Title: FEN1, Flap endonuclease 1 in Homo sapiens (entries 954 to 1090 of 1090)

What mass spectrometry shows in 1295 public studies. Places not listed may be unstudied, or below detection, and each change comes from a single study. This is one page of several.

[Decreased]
human IMR90 lung fibroblasts; replicative senescence vs proliferative cells: 1.5x (n=4)
induced hepatocytes differentiated from human iPSCs in culture vs human induced pluripotent stem cells; induced hepatocytes vs iPSCs, both control: 2.7x (n=5)
human hiPSC-derived Ngn2-induced neurons vs human hiPSCs; Ngn2-induced neurons (18 days) vs hiPSCs: 2.9x (n=2)
day-12 induced neurons derived from human H9 embryonic stem cells; ATG12 knockout vs wild type: 1.3x (n=3)
human iPSC-derived NGN2-induced glial-free excitatory neurons (igNeurons) differentiated from iPSCs; 9 days of differentiation vs undifferentiated iPSCs: 6.5x (n=3)
human iPSC-derived NGN2-induced glial-free excitatory neurons (igNeurons) differentiated from iPSCs; day 40 neurons vs undifferentiated iPSCs: 9.3x (n=3)
human iPSC-derived cells carrying doxycycline-inducible NGN2, cultured feeder-free; day 7 of neuronal induction vs undifferentiated iPSCs: 1.7x (n=3)
human iPSC-derived cells carrying doxycycline-inducible NGN2, cultured feeder-free; day 14 of neuronal induction vs undifferentiated iPSCs: 1.6x (n=3)
human iPSC-derived cardiomyocytes; day 60 vs day 5 of maturation, wild type: 3.9x (n=3)
human iPSC-derived cardiomyocytes; day 60 vs day 5 of maturation, cTnC D65A mutant: 4.4x (n=3)
human iPSC-derived endothelial cells vs human induced pluripotent stem cells; iPSC-derived endothelial cells (day 21) vs undifferentiated iPSCs: 5.3x (n=3)
human induced pluripotent stem cells differentiated into keratinocytes in culture; day 17 of differentiation vs day 0: 1.7x (n=5)
human NGN3-inducible iPSC-derived neurons (NGN3m line) differentiated in culture; day 5 vs day 0 of doxycycline-induced NGN3 differentiation: 2.1x (n=3)
human NGN3-inducible iPSC-derived neurons (NGN3m line) differentiated in culture; day 5 vs day 3 of doxycycline-induced NGN3 differentiation: 2.2x (n=3)
human Ff-I01 iPSCs differentiated into hepatocyte-like cells in 2D culture; day 11 of differentiation vs day 0 iPSCs: 1.6x (n=3)
human Ff-I01 iPSCs differentiated into hepatocyte-like cells in 2D culture; day 13 of differentiation vs day 0 iPSCs: 3x (n=3)
human Ff-I01 iPSCs differentiated into hepatocyte-like cells in 2D culture; day 17 of differentiation vs day 0 iPSCs: 3.6x (n=2)
human Ff-I01 iPSCs differentiated into hepatocyte-like cells in 2D culture; day 21 of differentiation vs day 0 iPSCs: 4.8x (n=3)
human jejunal enteroids derived from adult stem cells; apical-out suspension culture vs Matrigel culture, both in differentiation medium for 6 days: 3.4x (n=4)
NP-40-soluble proteins of human K562 cells; heat shock (0 h recovery) vs mock shock: 2x (n=3)
NP-40-soluble proteins of human K562 cells; heat shock (1 h recovery) vs mock shock: 1.7x (n=3)
NP-40-soluble proteins of human K562 cells; heat shock (2 h recovery) vs mock shock: 1.8x (n=3)
NP-40-soluble proteins of human K562 cells; heat shock (3 h recovery) vs mock shock: 1.7x (n=3)
lysosomes isolated by Lyso-IP from human K562 CRISPRi cells (total lysosomal extract); ATP6V1E1 knockdown vs non-targeting control: 2x (n=3)
immortalized human KM155C25 skeletal muscle satellite cells; differentiation day 3 (72 h) vs proliferating myoblasts (day -1): 1.6x (n=3)
immortalized human KM155C25 skeletal muscle satellite cells; differentiation day 4 (96 h) vs proliferating myoblasts (day -1): 1.8x (n=3)
human LNCaP prostate cancer cells grown as 3D organoids in matrix; apalutamide-resistant vs parental: 1.7x (n=4)
human LNCaP cells grown in charcoal-stripped serum medium; 10 nM R1881 vs ethanol vehicle: 3x (n=3)
human LUHMES cells differentiated towards neurons in culture; day 15 of differentiation vs day 0, wild type: 2.2x (n=3)
monocyte-derived myeloid cells from healthy human blood donors vs monocytes from healthy human blood donors; M1 macrophages vs monocytes: 6.8x (n=3)
monocyte-derived myeloid cells from healthy human blood donors vs monocytes from healthy human blood donors; M2 macrophages vs monocytes: 7.2x (n=3)
human MDA-MB-231 breast cancer cells; palbociclib (7 days) vs DMSO, in serum-containing medium: 2.2x (n=2)
human MDA-MB-231 breast cancer cells; palbociclib (7 days) vs DMSO, serum-free medium for the last 24 h: 2.2x (n=3)
serum-free culture medium of human MDA-MB-231 breast cancer cells; palbociclib (7 days) vs DMSO: 1.7x (n=3)
human MDA-MB-435 cells; CPYPP (10 µM, 24 h) vs untreated: 2.6x (n=2)
Mel-167 circulating melanoma tumor cell line with doxycycline-inducible CTTN shRNA; doxycycline-induced CTTN knockdown vs uninduced: 1.6x (n=3)
human MHH-ES-1 Ewing sarcoma cells with doxycycline-inducible EWSR1-FLI1 shRNA; doxycycline-induced EWSR1-FLI1 knockdown vs untreated: 2.1x (n=3)
human iPSC-derived patterned motor neurons; differentiation time point 10 vs time point 1: 2.9x (n=2)
primary human myotubes differentiated in culture from skeletal muscle myoblasts in serum-free medium; day 10 vs day 1 of differentiation, without IGF1: 3.9x (n=4)
primary human myotubes differentiated in culture from skeletal muscle myoblasts in serum-free medium; day 10 vs day 1 of differentiation, with IGF1: 2.7x (n=4)
hSYN1::dTomato-positive cells FACS-sorted from telencephalic organoids grown from human H9 dual reporter stem cells; day 120 vs day 40 in hSYN1::dTomato+ neurons: 1.4x (n=3)
human OMM2.5 uveal melanoma cells expressing Cas9 with a doxycycline-inducible CDS2 sgRNA; doxycycline-induced CDS2 knockout vs DMSO vehicle: 1.4x (n=3)
human pancreatic ductal adenocarcinoma cells; sotorasib (5 days) vs DMSO: 1.8x (n=3)
pancreatic cells differentiated in vitro from human embryonic stem cell line HUES8; day 59 duct-like organoids vs day 13 pancreatic progenitors: 1.6x (n=3)
human PC3 prostate cancer cells vs human RWPE-1 benign prostate epithelial cells; PC3 prostate cancer cells vs benign RWPE-1 cells, both in MEM: 1.5x (n=3)
human ReNcell neural stem cells differentiated into neurons; day 3 vs day 0 of neuronal induction, 2D culture: 1.7x (n=2)
human ReNcell neural stem cells differentiated into neurons; day 8 vs day 0 of neuronal induction, 2D culture: 3.5x (n=2)
human ReNcell neural stem cells differentiated into neurons; day 18 vs day 0 of neuronal induction, 2D culture: 3.4x (n=2)
human ReNcell neural stem cells differentiated into neurons; day 3 vs day 0 of neuronal induction, 3D culture: 1.8x (n=2); this study has 2 more such comparisons
human SH-SY5Y neuroblastoma cells; heterozygous USP7 knockout vs wild type, differentiated: 1.7x (n=3)
human SH-SY5Y neuroblastoma cells; differentiated vs undifferentiated, wild type: 1.6x (n=3)
human SH-SY5Y neuroblastoma cells; FT671 vs DMSO, undifferentiated: 1.9x (n=3)
human SH-SY5Y neuroblastoma cells; differentiation for 10 days vs undifferentiated, wild type: 3.5x (n=3)
culture supernatant of human THP-1 cells; TNF plus cycloheximide (4 h) vs before treatment: 2.5x (n=4)
culture supernatant of human THP-1 cells; TNF plus cycloheximide (24 h) vs before treatment: 2x (n=4)
serum-free conditioned medium from PMA-differentiated human THP-1 macrophages; M1 polarisation (IFN-γ and LPS) vs unpolarised M0: 1.9x (n=3)
PMA-differentiated human THP-1 macrophages vs human THP-1 cells; PMA-differentiated M0 macrophages vs undifferentiated THP-1 monocytes: 3.3x (n=3)
primary human umbilical vein endothelial cells (HUVEC); 1 mM glyoxal (48 h) vs untreated: 1.6x (n=4)
human UM-Chor1 chordoma cells expressing Cas9; TBXT-inhibiting DARPin D4 vs control DARPin E3_5, both with non-targeting sgRNA: 2.2x (n=3)
human UM-Chor1 chordoma cells expressing Cas9; TBXT-inhibiting DARPin D4 vs control DARPin E3_5, both with IGFBP3 knockout: 2.1x (n=3)
human WaGa Merkel cell carcinoma cells; TA shRNA knockdown vs no knockdown, both with doxycycline for 9 days: 1.5x (n=3)
human WI-38 fibroblast cells; aging vs control: 3.8x

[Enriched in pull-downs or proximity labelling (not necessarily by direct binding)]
RIME pull-downs from human 42D enzalutamide-resistant prostate cancer cells; ARNTL pull-down vs IgG, enzalutamide-resistant 42D cells: 2.6x (n=4)
co-immunoprecipitations from human A549-ACE2 cells; anti-SND1 pull-down vs IgG, SARS-CoV-2 infected cells: 2.6x (n=2)
chromatin immunoprecipitates from doxycycline-induced human H9-TCF7L1 embryonic stem cells; anti-FLAG (FLAG-TCF7L1) pull-down vs IgG control: 10x (n=3)
nascent DNA iPOND pull-downs from human HCT116 cells; EdU-biotin nascent DNA pull-down vs no biotin-azide control: quantified only in untreated (n=3)
streptavidin pull-downs from human HEK293 cells; EHMT2-BirA*Flag pull-down vs BirA*Flag alone: 4.2x (n=3)
pull-downs with recombinant AMP-Rlig1 from lysates of human HEK293 Rlig1-knockout cells vs pull-downs with beads alone from lysates of human HEK293 Rlig1-knockout cells; AMP-Rlig1 pull-down vs bead control, unstressed cells: 7.2x (n=3)
pull-downs with recombinant AMP-Rlig1 from lysates of human HEK293 Rlig1-knockout cells vs pull-downs with beads alone from lysates of human HEK293 Rlig1-knockout cells; AMP-Rlig1 pull-down vs bead control, menadione-treated cells: 3.5x (n=3)
streptavidin-bead pull-downs from human HEK293T cell lysate; nucleosome pull-down vs empty beads: 30x (n=3)
streptavidin-bead pull-downs from human HEK293T cell lysate; chromatosome (unmodified H1.2) pull-down vs empty beads: 16x (n=3)
immunoprecipitates from human induced pluripotent stem cells; anti-FUS IP vs anti-Flag control IP, wild-type, RNase-treated lysate: quantified only in WT RNase FUS IP (n=3)
anti-SOX11 or IgG co-immunoprecipitations from formaldehyde-crosslinked human JeKo-1 mantle cell lymphoma cells; SOX11 antibody pull-down vs IgG control: 2.8x (n=3)
ChIP pull-downs of crosslinked chromatin from human Jurkat cells; MYB ChIP vs IgG ChIP, both DMSO-treated: 2.7x (n=4)
ChIP pull-downs of crosslinked chromatin from human Jurkat cells; MYB ChIP vs IgG ChIP, both dTAG-treated: 2.1x (n=4)
RIME pull-downs from human LNCaP prostate cancer cells; ARNTL pull-down vs IgG, cells in FBS: 2.1x (n=4)
RIME pull-downs from human LNCaP prostate cancer cells; ARNTL pull-down vs IgG, cells treated with enzalutamide for 48 h: 2.1x (n=4)
anti-Flag BAR pull-downs from human MCF7-Tet-Off cells with inducible ERα-Flag; ERα-Flag BAR without doxycycline vs with doxycycline (ERα-Flag silenced): 3.4x (n=3)
BAR pull-downs from human MCF7 cells; ERα BAR vs no-primary-antibody control: 2.7x (n=3)
RIME pull-downs from human MCF-7 cells; TRIM24 pull-down vs IgG: 3.2x (n=4)
RIME pull-downs from human MCF-7 cells; ERα pull-down vs IgG, both DMSO-treated: 3.3x (n=4)
RIME pull-downs from human MCF-7 cells; ERα pull-down vs IgG, both dTRIM24-treated: 2.4x (n=4)
RIME pull-downs from human MCF7 cells; anti-ER pull-down vs rabbit IgG, both DMSO-treated: 2.9x (n=4)
RIME pull-downs from human MCF7 cells; anti-ER pull-down vs rabbit IgG, both Nutlin-treated: 4.6x (n=4)
chromatin RIME pull-downs from human NALM6 B-cell acute lymphoblastic leukemia cells; anti-GR pull-down vs rabbit IgG pull-down, vehicle-treated cells: quantified only in GR vehicle (n=3)
nucleic acid affinity pull-downs from lysates of human THP-1 cells; poly(I:C) vs poly(C): 64x (n=4)
Ni-NTA pull-downs of RNF4-TULIP2 constructs from human U2OS cells; RNF4-TULIP2 pull-down vs RNF4-TULIP2-ΔGG pull-down: quantified only in RNF4-TULIP2 (n=2)
GFP-Trap pull-downs from human U2OS cells with doxycycline-inducible GFP-FAM111 constructs; GFP-FAM111A wild type with doxycycline vs no doxycycline: 2.2x (n=3)
EdU-labelled nascent chromatin captured by iPOC from human U2OS cells; EdU-labelled nascent chromatin capture vs no-EdU control: 3.3x (n=6)
streptavidin pull-downs from human U2OS Flp-In T-REx cells expressing TurboID fusions, induced with tetracycline for 24 h; TurboID-Δ40p53α pull-down vs TurboID alone: 4.5x (n=3)

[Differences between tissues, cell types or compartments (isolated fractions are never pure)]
Homo sapiens; embryonal carcinoma cells vs foreskin fibroblasts: 36x higher (n=3)
Homo sapiens culture medium; CAF secretome vs colorectal cancer cell secretome: 1.6x lower (n=9)
microdissected layers of human developing neocortex; cortical plate vs ventricular zone: 4.4x lower (n=4, technical repeats)
Homo sapiens; embryonic stem cells vs foreskin fibroblasts: 50x higher (n=3)
laser-microdissected epithelial cells from human fallopian tube lesions and high-grade serous carcinoma; FOXJ1-positive vs FOXJ1-negative epithelium: 1.8x lower (n=25)
Homo sapiens; fibroblasts vs iPSCs: 1.5x lower (n=3)
Homo sapiens; foreskin fibroblasts vs H9 embryonic stem cells: 1.7x lower (n=3)
Homo sapiens; foreskin fibroblasts vs HS980 embryonic stem cells: 1.7x lower (n=3)
Homo sapiens foreskin fibroblasts; nuclear vs cytoplasmic fraction, mock-infected: 3.7x lower (n=3)
human HEK293T cells expressing cleavable epitope-tagged SEC61b; microsomes vs cell lysate: 1.7x lower (n=3)
Homo sapiens; HepG2 cells vs PH5CH hepatocytes: 2x lower (n=3)
Homo sapiens; HT-29 cells vs iPSCs: 2.1x higher (n=3)
Homo sapiens; Huh-7 Lunet hepatoma cells vs HEK293 cells: 2.3x higher (n=4)
Homo sapiens; HUVECs vs iPSCs: 2.3x lower (n=3)
sorted cells of the IDH1-mutant astrocytoma-derived line LGG275 after growth factor withdrawal; CD44-negative GLAST-negative oligodendrocyte-like cells vs CD44-positive GLAST-positive astrocyte-like cells: 2.6x higher (n=3)
Homo sapiens; liver sinusoidal endothelial cells vs hepatocytes: 43x higher (n=3)
extracellular vesicles from human MDA-MB-231 breast cancer cells; MoVes vs small EVs: 5.1x lower (n=3)
Homo sapiens; monocytes vs CD8+ T cells: 3.7x higher (n=4)
human neural stem cells; nucleus vs whole cell input: 1.6x higher (n=4)
human neural stem cells; nucleus vs cytosol: 1.6x higher (n=4)
Homo sapiens; hSYN1::dTomato+ neurons vs SOX2::EGFP+ progenitors at day 40: 1.4x lower (n=3)
Homo sapiens; hSYN1::dTomato+ neurons vs SOX2::EGFP+ progenitors at day 60: 2.2x lower (n=3)
Homo sapiens; hSYN1::dTomato+ neurons vs SOX2::EGFP+ progenitors at day 90: 1.9x lower (n=3)
Homo sapiens; hSYN1::dTomato+ neurons vs SOX2::EGFP+ progenitors at day 120: 1.9x lower (n=3)
Homo sapiens; ductal organoids vs exocrine tissue: 4.5x higher (n=2)
Homo sapiens; stroma vs tumor epithelium: 2.5x lower (n=15)
Homo sapiens; regulatory T cells vs conventional CD4+ T cells: 1.5x higher (n=3)
Homo sapiens; SCC-25 cells vs HSC-6 cells: 1.9x higher (n=3)
Homo sapiens; skull vs vertebra: 1.7x lower (n=15)
human SW480 colorectal cancer cells; small extracellular vesicles vs cell lysate: 13x lower (n=3)
human SW480 colorectal cancer cells; large extracellular vesicles vs cell lysate: 15x lower (n=3)
human SW480 colorectal cancer cells; small membrane-bound remnants vs cell lysate: 1.8x lower (n=3)
human SW620 colorectal cancer cells; small membrane-bound remnants vs cell lysate: 4.3x lower (n=3)
Homo sapiens trophectoderm stem cells; extruded nanovesicles vs whole cell lysate: 3.5x lower (n=5)

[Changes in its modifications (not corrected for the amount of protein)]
K354 acetylation (P39748): human HAP1 cells; HDAC3 knockout with catalytically inactive HDAC3 vs wild type: 1.3x lower (n=3)
K375 acetylation (P39748): human HAP1 cells; MS-275 (3 µM, 6 h) vs untreated: 1.5x higher (n=3)
K375 acetylation (P39748): human HAP1 cells; MS-275 (3 µM, 24 h) vs untreated: 3.2x higher (n=3)
S197 phosphorylation (P39748): human PANC-1 pancreatic carcinoma cells; vvDD-IL2 vaccinia virus infection vs mock: 1.4x lower (n=4)
S349 phosphorylation (P39748): human OVCAR5 ovarian cancer cells; cisplatin for 24 h vs untreated, V5 control cells: quantified only in V5 cisplatin 24h (n=4)
S349 phosphorylation (P39748): human retinal pigment epithelial cells; USP7 inhibitor (4 h) vs untreated: 1.4x higher (n=2)
S349 phosphorylation (P39748): human retinal pigment epithelial cells; okadaic acid vs untreated: 4.3x higher (n=3)
S351 phosphorylation (P39748): human retinal pigment epithelial cells; USP7 inhibitor (2 h) vs untreated: 1.3x higher (n=3)
S351 phosphorylation (P39748): human retinal pigment epithelial cells; USP7 inhibitor (4 h) vs untreated: 1.9x higher (n=2)
S351 phosphorylation (P39748): human retinal pigment epithelial cells; okadaic acid vs untreated: 5.6x higher (n=3)
S352 phosphorylation (P39748): human RPE-1 retinal pigment epithelial cells; DYRK1A(WT)-SFB overexpression vs parental: 1.8x lower (n=4)
S352 phosphorylation (P39748): human RPE-1 retinal pigment epithelial cells; kinase-dead DYRK1A(K188R)-SFB vs wild-type DYRK1A-SFB overexpression: 1.7x higher (n=4)
S363 phosphorylation (P39748): human PANC-1 pancreatic carcinoma cells; vvDD-IL2 vaccinia virus infection vs mock: 1.6x lower (n=4)